Oryza sativa LOC_Os03g60370 – Multiple inositol polyphosphate phosphatase 1

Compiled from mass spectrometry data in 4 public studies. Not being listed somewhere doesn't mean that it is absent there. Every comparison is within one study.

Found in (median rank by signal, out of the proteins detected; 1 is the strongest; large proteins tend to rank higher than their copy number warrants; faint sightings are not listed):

- anther; rank 1200 of 1700 (1 study)
- shoot; rank 1900 of 4300 (1 study)
- shoot (Oryza sativa with Rhizoctonia solani); rank 2000 of 4300 (1 study)
- leaf; rank 2200 of 4500 (2 studies, 1800 to 2700)